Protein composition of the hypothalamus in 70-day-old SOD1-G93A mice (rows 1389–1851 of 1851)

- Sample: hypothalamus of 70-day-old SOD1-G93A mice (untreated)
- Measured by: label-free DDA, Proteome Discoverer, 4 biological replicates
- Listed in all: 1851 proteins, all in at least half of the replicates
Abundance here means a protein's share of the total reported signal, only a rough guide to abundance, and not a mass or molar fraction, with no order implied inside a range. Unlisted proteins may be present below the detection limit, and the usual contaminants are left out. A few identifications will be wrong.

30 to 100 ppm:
- Abhd14b – Putative protein-lysine deacylase ABHD14B
- Abi2 – Abl interactor 2
- Acaa1a – 3-ketoacyl-CoA thiolase A, peroxisomal
- Acadvl – Very long-chain specific acyl-CoA dehydrogenase, mitochondrial
- Acsl1 – Long-chain-fatty-acid--CoA ligase 1
- Adrm1 – Proteasomal ubiquitin receptor ADRM1
- Adsl – Adenylosuccinate lyase
- Agap3 – Arf-GAP with GTPase, ANK repeat and PH domain-containing protein 3
- Agpat3 – 1-acyl-sn-glycerol-3-phosphate acyltransferase gamma
- Ahsg – Alpha-2-HS-glycoprotein
- Aifm1 – Apoptosis-inducing factor 1, mitochondrial
- Akr7a2 – Aflatoxin B1 aldehyde reductase member 2
- Alad – Delta-aminolevulinic acid dehydratase
- Anp32b – Acidic leucine-rich nuclear phosphoprotein 32 family member B
- Anxa2 – Annexin A2
- Ap3s1 – AP-3 complex subunit sigma-1
- Appl1 – DCC-interacting protein 13-alpha
- Aprt – Adenine phosphoribosyltransferase
- Arf6 – ADP-ribosylation factor 6
- Arl6ip5 – PRA1 family protein 3
- Armc1 – Armadillo repeat-containing protein 1
- Armc10 – Armadillo repeat-containing protein 10
- Asl – Argininosuccinate lyase
- Asns – Asparagine synthetase [glutamine-hydrolyzing]
- Atad1 – Outer mitochondrial transmembrane helix translocase
- Atg3 – Ubiquitin-like-conjugating enzyme ATG3
- Atl2 – Atlastin-2
- Bcl2l13 – Bcl-2-like protein 13
- Cacnb4 – Voltage-dependent L-type calcium channel subunit beta-4
- Cacng8 – Voltage-dependent calcium channel gamma-8 subunit
- Calu – Calumenin
- Caprin1 – Caprin-1
- Capza1 – F-actin-capping protein subunit alpha-1
- Cask – Peripheral plasma membrane protein CASK
- Cat – Catalase
- Ccdc136 – Coiled-coil domain-containing protein 136
- Ccs – Copper chaperone for superoxide dismutase
- Cdk18 – Cyclin-dependent kinase 18
- Chgb – Secretogranin-1
- Chl1 – Neural cell adhesion molecule L1-like protein
- Chmp6 – Charged multivesicular body protein 6
- Cmpk2 – UMP-CMP kinase 2, mitochondrial
- Cntnap2 – Contactin-associated protein-like 2
- Copb2 – Coatomer subunit beta'
- Copz1 – Coatomer subunit zeta-1
- Cpne1 – Copine-1
- Crkl – Crk-like protein
- Ctnna1 – Catenin alpha-1
- Cyb5r1 – NADH-cytochrome b5 reductase 1
- Cyria – CYFIP-related Rac1 interactor A
- Dclk2 – Serine/threonine-protein kinase DCLK2
- Dctn4 – Dynactin subunit 4
- Ddx3x – ATP-dependent RNA helicase DDX3X
- Dhrs1 – Dehydrogenase/reductase SDR family member 1
- Dhx9 – ATP-dependent RNA helicase A
- Dlg3 – Disks large homolog 3
- Dtna – Dystrobrevin alpha
- Eea1 – Early endosome antigen 1
- Eif3b – Eukaryotic translation initiation factor 3 subunit B
- Eif3c – Eukaryotic translation initiation factor 3 subunit C
- Eif3f – Eukaryotic translation initiation factor 3 subunit F
- Eif3g – Eukaryotic translation initiation factor 3 subunit G
- Eif3k – Eukaryotic translation initiation factor 3 subunit K
- Eif3m – Eukaryotic translation initiation factor 3 subunit M
- Eif4e – Eukaryotic translation initiation factor 4E
- Eif5 – Eukaryotic translation initiation factor 5
- Elavl2 – ELAV-like protein 2
- Eprs1 – Bifunctional glutamate/proline--tRNA ligase
- Ethe1 – Persulfide dioxygenase ETHE1, mitochondrial
- Ezr – Ezrin
- Farp1 – FERM, ARHGEF and pleckstrin domain-containing protein 1
- Farsa – Phenylalanine--tRNA ligase alpha subunit
- Fech – Ferrochelatase, mitochondrial
- Fgf12 – Fibroblast growth factor 12
- Fkbp8 – Peptidyl-prolyl cis-trans isomerase FKBP8
- Gabbr2 – Gamma-aminobutyric acid type B receptor subunit 2
- Gabrb1 – Gamma-aminobutyric acid receptor subunit beta-1
- Gclc – Glutamate--cysteine ligase catalytic subunit
- Gdpd1 – Lysophospholipase D GDPD1
- Ggt7 – Glutathione hydrolase 7
- Glg1 – Golgi apparatus protein 1
- Gnb4 – Guanine nucleotide-binding protein subunit beta-4
- Gnpda1 – Glucosamine-6-phosphate deaminase 1
- Gorasp2 – Golgi reassembly-stacking protein 2
- Gpr158 – Metabotropic glycine receptor
- Grk2 – Beta-adrenergic receptor kinase 1
- Gss – Glutathione synthetase
- Guk1 – Guanylate kinase
- Hmgcl – Hydroxymethylglutaryl-CoA lyase, mitochondrial
- Hmgcs1 – Hydroxymethylglutaryl-CoA synthase, cytoplasmic
- Hnrnpab – Heterogeneous nuclear ribonucleoprotein A/B
- Hnrnpc – Heterogeneous nuclear ribonucleoproteins C1/C2
- Hnrnpdl – Heterogeneous nuclear ribonucleoprotein D-like
- Hsd17b11 – Estradiol 17-beta-dehydrogenase 11
- Hsd17b8 – (3R)-3-hydroxyacyl-CoA dehydrogenase
- Hsdl2 – Hydroxysteroid dehydrogenase-like protein 2
- Htra2 – Serine protease HTRA2, mitochondrial
- Inpp1 – Inositol polyphosphate 1-phosphatase
- Ipo5 – Importin-5
- Irgq – Immunity-related GTPase family Q protein
- Isca2 – Iron-sulfur cluster assembly 2 homolog, mitochondrial
- Kcna6 – Potassium voltage-gated channel subfamily A member 6
- Kng1 – Kininogen-1
- Lin7b – Protein lin-7 homolog B
- Lrpprc – Leucine-rich PPR motif-containing protein, mitochondrial
- Lrrc47 – Leucine-rich repeat-containing protein 47
- Lypla1 – Acyl-protein thioesterase 1
- Lyrm4 – LYR motif-containing protein 4
- Macf1 – Microtubule-actin cross-linking factor 1, isoforms 1/2/3/4
- Madd – MAP kinase-activating death domain protein
- Map7d1 – MAP7 domain-containing protein 1
- Map7d2 – MAP7 domain-containing protein 2
- Mat2b – Methionine adenosyltransferase 2 subunit beta
- Mccc2 – Methylcrotonoyl-CoA carboxylase beta chain, mitochondrial
- Mcu – Calcium uniporter protein, mitochondrial
- Mdp1 – Magnesium-dependent phosphatase 1
- Mecp2 – Methyl-CpG-binding protein 2
- Mgst3 – Glutathione S-transferase 3, mitochondrial
- Mthfd1l – Monofunctional C1-tetrahydrofolate synthase, mitochondrial
- Mtnd4 – NADH-ubiquinone oxidoreductase chain 4
- Mtx1 – Metaxin-1
- Myef2 – Myelin expression factor 2
- Myh9 – Myosin-9
- Nadk2 – NAD kinase 2, mitochondrial
- Necab2 – N-terminal EF-hand calcium-binding protein 2
- Nf1 – Neurofibromin
- Nfu1 – NFU1 iron-sulfur cluster scaffold homolog, mitochondrial
- Nmral1 – NmrA-like family domain-containing protein 1
- Nol3 – Nucleolar protein 3
- Nrip2 – Nuclear receptor-interacting protein 2
- Ntrk2 – BDNF/NT-3 growth factors receptor
- Numbl – Numb-like protein
- Ociad1 – OCIA domain-containing protein 1
- Oscp1 – Protein OSCP1
- Pcca – Propionyl-CoA carboxylase alpha chain, mitochondrial
- Pccb – Propionyl-CoA carboxylase beta chain, mitochondrial
- Pcyox1 – Prenylcysteine oxidase 1
- Pdap1 – 28 kDa heat- and acid-stable phosphoprotein
- Pdia4 – Protein disulfide-isomerase A4
- Pdk3 – [Pyruvate dehydrogenase (acetyl-transferring)] kinase isozyme 3, mitochondrial
- Pitpnm1 – Membrane-associated phosphatidylinositol transfer protein 1
- Plcxd3 – PI-PLC X domain-containing protein 3
- Plxna4 – Plexin-A4
- Pmch – Pro-MCH
- Pmm1 – Phosphomannomutase 1
- Pmpcb – Mitochondrial-processing peptidase subunit beta
- Pnpo – Pyridoxine-5'-phosphate oxidase
- Ppfia3 – Liprin-alpha-3
- Ppm1f – Protein phosphatase 1F
- Ppp1r11 – E3 ubiquitin-protein ligase PPP1R11
- Ppp2r2d – Serine/threonine-protein phosphatase 2A 55 kDa regulatory subunit B delta isoform
- Prpf19 – Pre-mRNA-processing factor 19
- Prune1 – Exopolyphosphatase PRUNE1
- Psmd7 – 26S proteasome non-ATPase regulatory subunit 7
- Psmd9 – 26S proteasome non-ATPase regulatory subunit 9
- Psme1 – Proteasome activator complex subunit 1
- Ptbp2 – Polypyrimidine tract-binding protein 2
- Ptp4a2 – Protein tyrosine phosphatase type IVA 2
- Ptprs – Receptor-type tyrosine-protein phosphatase S
- Pycr2 – Pyrroline-5-carboxylate reductase 2
- Pycr3 – Pyrroline-5-carboxylate reductase 3
- Rab23 – Ras-related protein Rab-23
- Rab31 – Ras-related protein Rab-31
- Rab4a – Ras-related protein Rab-4A
- Rabggta – Geranylgeranyl transferase type-2 subunit alpha
- Rac3 – Ras-related C3 botulinum toxin substrate 3
- Rack1 – Small ribosomal subunit protein RACK1
- Rars1 – Arginine--tRNA ligase, cytoplasmic
- Reep1 – Receptor expression-enhancing protein 1
- Relch – RAB11-binding protein RELCH
- Rftn2 – Raftlin-2
- Rmdn3 – Regulator of microtubule dynamics protein 3
- Rnmt – mRNA cap guanine-N(7) methyltransferase
- Rnpep – Aminopeptidase B
- Rpl22l1 – Ribosomal protein eL22-like 1
- Rpl3 – Large ribosomal subunit protein uL3
- Rpl30 – Large ribosomal subunit protein eL30
- Rpl36 – Large ribosomal subunit protein eL36
- Rpn2 – Dolichyl-diphosphooligosaccharide--protein glycosyltransferase subunit 2
- Ruvbl1 – RuvB-like 1
- Sec13 – Protein SEC13 homolog
- Sec31a – Protein transport protein Sec31A
- Selenbp2 – Selenium-binding protein 2
- Serpinb1a – Leukocyte elastase inhibitor A
- Sez6l2 – Seizure 6-like protein 2
- Sgtb – Small glutamine-rich tetratricopeptide repeat-containing protein beta
- Sh3gl3 – Endophilin-A3
- Slc25a23 – Mitochondrial adenyl nucleotide antiporter SLC25A23
- Slc38a3 – Sodium-coupled neutral amino acid transporter 3
- Slc39a12 – Zinc transporter ZIP12
- Slc44a1 – Choline transporter-like protein 1
- Slc8a1 – Sodium/calcium exchanger 1
- Smap2 – Stromal membrane-associated protein 2
- Snrpd1 – Small nuclear ribonucleoprotein Sm D1
- Snta1 – Alpha-1-syntrophin
- Snu13 – NHP2-like protein 1
- Snx30 – Sorting nexin-30
- Snx4 – Sorting nexin-4
- Snx6 – Sorting nexin-6
- Sord – Sorbitol dehydrogenase
- Sparc – SPARC
- Sparcl1 – SPARC-like protein 1
- Src – Proto-oncogene tyrosine-protein kinase Src
- Stk24 – Serine/threonine-protein kinase 24
- Stxbp5 – Syntaxin-binding protein 5
- Suclg2 – Succinate--CoA ligase [GDP-forming] subunit beta, mitochondrial
- Sult4a1 – Sulfotransferase 4A1
- Tars1 – Threonine--tRNA ligase 1, cytoplasmic
- Tbc1d24 – TBC1 domain family member 24
- Them4 – Acyl-coenzyme A thioesterase THEM4
- Timm44 – Mitochondrial import inner membrane translocase subunit TIM44
- Tnik – Traf2 and NCK-interacting protein kinase
- Tnpo2 – Transportin-2
- Tomm22 – Mitochondrial import receptor subunit TOM22 homolog
- Tpp1 – Tripeptidyl-peptidase 1
- Trim3 – Tripartite motif-containing protein 3
- Trp53i11 – Tumor protein p53-inducible protein 11
- Tsfm – Elongation factor Ts, mitochondrial
- Ttll12 – Tubulin--tyrosine ligase-like protein 12
- U2af2 – Splicing factor U2AF 65 kDa subunit
- Ubxn6 – UBX domain-containing protein 6
- Uchl3 – Ubiquitin carboxyl-terminal hydrolase isozyme L3
- Vcan – Versican core protein
- Vps4b – Vacuolar protein sorting-associated protein 4B
- Wasl – Actin nucleation-promoting factor WASL
- Wdr47 – WD repeat-containing protein 47
- Wdr77 – Methylosome protein WDR77
- Xpo7 – Exportin-7
- Zc2hc1a – Zinc finger C2HC domain-containing protein 1A

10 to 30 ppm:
- Abcb7 – Iron-sulfur clusters transporter ABCB7, mitochondrial
- Abce1 – ATP-binding cassette sub-family E member 1
- Abhd10 – Palmitoyl-protein thioesterase ABHD10, mitochondrial
- Abhd12 – Lysophosphatidylserine lipase ABHD12
- Abracl – Costars family protein ABRACL
- Acad8 – Isobutyryl-CoA dehydrogenase, mitochondrial
- Acot11 – Acyl-coenzyme A thioesterase 11
- Acsl3 – Fatty acid CoA ligase Acsl3
- Acss1 – Acetyl-coenzyme A synthetase 2-like, mitochondrial
- Actr10 – Actin-related protein 10
- Actr3b – Actin-related protein 3B
- Adgrl1 – Adhesion G protein-coupled receptor L1
- Adprh – ADP-ribosylhydrolase ARH1
- Agpat1 – 1-acyl-sn-glycerol-3-phosphate acyltransferase alpha
- Ahi1 – Jouberin
- Aldh3a2 – Aldehyde dehydrogenase family 3 member A2
- Anxa3 – Annexin A3
- Apeh – Acylamino-acid-releasing enzyme
- Armc6 – Armadillo repeat-containing protein 6
- As3mt – Arsenite methyltransferase
- Asah1 – Acid ceramidase
- Atat1 – Alpha-tubulin N-acetyltransferase 1
- Atp6v1b1 – V-type proton ATPase subunit B, kidney isoform
- Baiap2 – BAR/IMD domain-containing adapter protein 2
- Bcs1l – Mitochondrial chaperone BCS1
- Bles03 – UPF0696 protein C11orf68 homolog
- Bri3bp – BRI3-binding protein
- Btbd17 – BTB/POZ domain-containing protein 17
- Cacna2d1 – Voltage-dependent calcium channel subunit alpha-2/delta-1
- Cadps2 – Calcium-dependent secretion activator 2
- Camk1 – Calcium/calmodulin-dependent protein kinase type 1
- Cbr3 – Carbonyl reductase [NADPH] 3
- Ccar2 – Cell cycle and apoptosis regulator protein 2
- Cd38 – ADP-ribosyl cyclase/cyclic ADP-ribose hydrolase 1
- Cda – Cytidine deaminase
- Cdc42bpb – Serine/threonine-protein kinase MRCK beta
- Cep170 – Centrosomal protein of 170 kDa
- Chchd2 – Coiled-coil-helix-coiled-coil-helix domain-containing protein 2
- Ciapin1 – Anamorsin
- Cirbp – Cold-inducible RNA-binding protein
- Cisd3 – CDGSH iron-sulfur domain-containing protein 3, mitochondrial
- Ckap5 – Cytoskeleton-associated protein 5
- Clasp1 – CLIP-associating protein 1
- Clvs1 – Clavesin-1
- Clybl – Citramalyl-CoA lyase, mitochondrial
- Cmbl – Carboxymethylenebutenolidase homolog
- Cnbp – CCHC-type zinc finger nucleic acid binding protein
- Cnn3 – Calponin-3
- Cntn2 – Contactin-2
- Cntnap1 – Contactin-associated protein 1
- Cpne2 – Copine-2
- Cul4a – Cullin-4A
- Cyfip1 – Cytoplasmic FMR1-interacting protein 1
- Dbt – Lipoamide acyltransferase component of branched-chain alpha-keto acid dehydrogenase complex, mitochondrial
- Dcaf7 – DDB1- and CUL4-associated factor 7
- Ddc – Aromatic-L-amino-acid decarboxylase
- Ddx6 – Probable ATP-dependent RNA helicase DDX6
- Dgkb – Diacylglycerol kinase beta
- Dip2b – Disco-interacting protein 2 homolog B
- Dlg2 – Disks large homolog 2
- Dnajc11 – DnaJ homolog subfamily C member 11
- Dnm2 – Dynamin-2
- Ehd1 – EH domain-containing protein 1
- Ehd4 – EH domain-containing protein 4
- Eif3a – Eukaryotic translation initiation factor 3 subunit A
- Eif3e – Eukaryotic translation initiation factor 3 subunit E
- Eif4g1 – Eukaryotic translation initiation factor 4 gamma 1
- Elp1 – Elongator complex protein 1
- Emd – Emerin
- Epm2aip1 – EPM2A-interacting protein 1
- Erp44 – Endoplasmic reticulum resident protein 44
- Etf1 – Eukaryotic peptide chain release factor subunit 1
- Faf2 – FAS-associated factor 2
- Fah – Fumarylacetoacetase
- Fsd1 – Fibronectin type III and SPRY domain-containing protein 1
- Gabrb3 – Gamma-aminobutyric acid receptor subunit beta-3
- Gart – Trifunctional purine biosynthetic protein adenosine-3
- Gga3 – ADP-ribosylation factor-binding protein GGA3
- Git1 – ARF GTPase-activating protein GIT1
- Gk – Glycerol kinase
- GOLGA7B – Golgin subfamily A member 7B
- Gripap1 – GRIP1-associated protein 1
- Gstk1 – Glutathione S-transferase kappa 1
- Gstm7 – Glutathione S-transferase Mu 7
- Gucy1b1 – Guanylate cyclase soluble subunit beta-1
- H1-0 – Histone H1.0
- H1-2 – Histone H1.2
- Hapln4 – Hyaluronan and proteoglycan link protein 4
- Hcn2 – Potassium/sodium hyperpolarization-activated cyclic nucleotide-gated channel 2
- Hdlbp – Vigilin
- Hebp1 – Heme-binding protein 1
- Hexb – Beta-hexosaminidase subunit beta
- Hkdc1 – Hexokinase HKDC1
- Hnrnpll – Heterogeneous nuclear ribonucleoprotein L-like
- Hycc2 – Hyccin 2
- Ilf3 – Interleukin enhancer-binding factor 3
- Ipo4 – Importin-4
- Iqsec3 – IQ motif and SEC7 domain-containing protein 3
- Ist1 – IST1 homolog
- Kars1 – Lysine--tRNA ligase
- Kbtbd11 – Kelch repeat and BTB domain-containing protein 11
- Kctd12 – BTB/POZ domain-containing protein KCTD12
- Lgi3 – Leucine-rich repeat LGI family member 3
- Lingo1 – Leucine-rich repeat and immunoglobulin-like domain-containing nogo receptor-interacting protein 1
- Llgl1 – Lethal(2) giant larvae protein homolog 1
- Lman2 – Vesicular integral-membrane protein VIP36
- Lrpap1 – Alpha-2-macroglobulin receptor-associated protein
- Lrrc57 – Leucine-rich repeat-containing protein 57
- Lrrc8a – Volume-regulated anion channel subunit LRRC8A
- Lztfl1 – Leucine zipper transcription factor-like protein 1
- Macrod1 – ADP-ribose glycohydrolase MACROD1
- Map1s – Microtubule-associated protein 1S
- Mark1 – Serine/threonine-protein kinase MARK1
- Mboat7 – Membrane-bound acylglycerophosphatidylinositol O-acyltransferase MBOAT7
- Mccc1 – Methylcrotonoyl-CoA carboxylase subunit alpha, mitochondrial
- Mcts1 – Malignant T-cell-amplified sequence 1
- Metap2 – Methionine aminopeptidase 2
- Mettl26 – Methyltransferase-like 26
- Mfn2 – Mitofusin-2
- Mpp1 – 55 kDa erythrocyte membrane protein
- Mtap – S-methyl-5'-thioadenosine phosphorylase
- Mtfp1 – Mitochondrial fission process protein 1
- Mtx2 – Metaxin-2
- Myg1 – MYG1 exonuclease
- Myo18a – Unconventional myosin-XVIIIa
- Nagk – N-acetyl-D-glucosamine kinase
- Nbea – Neurobeachin
- Ncs1 – Neuronal calcium sensor 1
- Ndel1 – Nuclear distribution protein nudE-like 1
- Nit1 – Deaminated glutathione amidase
- Npc2 – NPC intracellular cholesterol transporter 2
- Nrxn2 – Neurexin-2
- Nrxn3 – Neurexin-3
- Nudcd3 – NudC domain-containing protein 3
- Oga – Protein O-GlcNAcase
- Osbpl1a – Oxysterol-binding protein-related protein 1
- Pck2 – Phosphoenolpyruvate carboxykinase [GTP], mitochondrial
- Pcyox1l – Prenylcysteine oxidase 1-like
- Pdpk1 – 3-phosphoinositide-dependent protein kinase 1
- Pfas – Phosphoribosylformylglycinamidine synthase
- Pgam5 – Serine/threonine-protein phosphatase PGAM5, mitochondrial
- Pgrmc2 – Membrane-associated progesterone receptor component 2
- Pgs1 – CDP-diacylglycerol--glycerol-3-phosphate 3-phosphatidyltransferase, mitochondrial
- Pithd1 – PITH domain-containing protein 1
- Pkia – cAMP-dependent protein kinase inhibitor alpha
- Plppr3 – Phospholipid phosphatase-related protein type 3
- Ppfia2 – Liprin-alpha-2
- Ppm1h – Protein phosphatase 1H
- Ppp1r1b – Protein phosphatase 1 regulatory subunit 1B
- Ppp2r5c – Serine/threonine-protein phosphatase 2A 56 kDa regulatory subunit gamma isoform
- Ppt1 – Palmitoyl-protein thioesterase 1
- Prep – Prolyl endopeptidase
- Prkcd – Protein kinase C delta type
- Prkra – Interferon-inducible double-stranded RNA-dependent protein kinase activator A
- Prmt5 – Protein arginine N-methyltransferase 5
- Prpsap1 – Phosphoribosyl pyrophosphate synthase-associated protein 1
- Psmd6 – 26S proteasome non-ATPase regulatory subunit 6
- Pspc1 – Paraspeckle component 1
- Ptpra – Receptor-type tyrosine-protein phosphatase alpha
- Ptprd – Receptor-type tyrosine-protein phosphatase delta
- Rab11fip5 – Rab11 family-interacting protein 5
- Rab12 – Ras-related protein Rab-12
- Rab39b – Ras-related protein Rab-39B
- Rab8a – Ras-related protein Rab-8A
- Rabl6 – Rab-like protein 6
- Rangap1 – Ran GTPase-activating protein 1
- Rapgef4 – Rap guanine nucleotide exchange factor 4
- Rbbp4 – Histone-binding protein RBBP4
- Rbbp9 – Serine hydrolase RBBP9
- Rock2 – Rho-associated protein kinase 2
- Rpl28 – Large ribosomal subunit protein eL28
- Rps10 – Small ribosomal subunit protein eS10
- Rps17 – Small ribosomal subunit protein eS17
- Rras2 – Ras-related protein R-Ras2
- RTRAF – RNA transcription, translation and transport factor protein
- Sae1 – SUMO-activating enzyme subunit 1
- Sar1a – Small COPII coat GTPase SAR1A
- Sbf1 – Myotubularin-related protein 5
- Sec23a – Protein transport protein Sec23A
- Sf3b2 – Splicing factor 3B subunit 2
- Sh3glb1 – Endophilin-B1
- Shmt2 – Serine hydroxymethyltransferase, mitochondrial
- Sirt5 – NAD-dependent protein deacylase sirtuin-5, mitochondrial
- Slc2a13 – Proton myo-inositol cotransporter
- Sms – Spermine synthase
- Snx5 – Sorting nexin-5
- Sptb – Spectrin beta chain, erythrocytic
- Srp68 – Signal recognition particle subunit SRP68
- Srr – Serine racemase
- Srrm2 – Serine/arginine repetitive matrix protein 2
- Ssb – Lupus La protein homolog
- Stam – Signal transducing adapter molecule 1
- Stim1 – Stromal interaction molecule 1
- Stoml2 – Stomatin-like protein 2, mitochondrial
- Strn3 – Striatin-3
- Syn3 – Synapsin-3
- Syngap1 – Ras/Rap GTPase-activating protein SynGAP
- Syt7 – Synaptotagmin-7
- Tagln2 – Transgelin-2
- Tln1 – Talin-1
- Tm9sf2 – Transmembrane 9 superfamily member 2
- Tmem163 – Transmembrane protein 163
- Tmem43 – Transmembrane protein 43
- Tom1 – Target of Myb1 membrane trafficking protein
- Tomm34 – Mitochondrial import receptor subunit TOM34
- Tomm40 – Mitochondrial import receptor subunit TOM40 homolog
- Ttc7b – Tetratricopeptide repeat protein 7B
- Twf2 – Twinfilin-2
- Txndc5 – Thioredoxin domain-containing protein 5
- Txnrd2 – Thioredoxin reductase 2, mitochondrial
- Uba6 – Ubiquitin-like modifier-activating enzyme 6
- Ube2v2 – Ubiquitin-conjugating enzyme E2 variant 2
- Vps11 – Vacuolar protein sorting-associated protein 11 homolog
- Vps13a – Intermembrane lipid transfer protein VPS13A
- Vps45 – Vacuolar protein sorting-associated protein 45
- Vps50 – Syndetin
- Vps51 – Vacuolar protein sorting-associated protein 51 homolog
- Vti1b – Vesicle transport through interaction with t-SNAREs homolog 1B
- Xpnpep1 – Xaa-Pro aminopeptidase 1

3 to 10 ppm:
- Ablim2 – Actin-binding LIM protein 2
- Cenpv – Centromere protein V
- Coasy – Bifunctional coenzyme A synthase
- Copb1 – Coatomer subunit beta
- Fnta – Protein farnesyltransferase/geranylgeranyltransferase type-1 subunit alpha
- Gh1 – Somatotropin
- Huwe1 – E3 ubiquitin-protein ligase HUWE1
- Itsn1 – Intersectin-1
- Mgll – Monoglyceride lipase
- Nisch – Nischarin
- Nop56 – Nucleolar protein 56
- Rgs6 – Regulator of G-protein signaling 6
- Syt3 – Synaptotagmin-3
- Ube3a – Ubiquitin-protein ligase E3A

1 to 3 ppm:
- Glyr1 – Cytokine-like nuclear factor N-PAC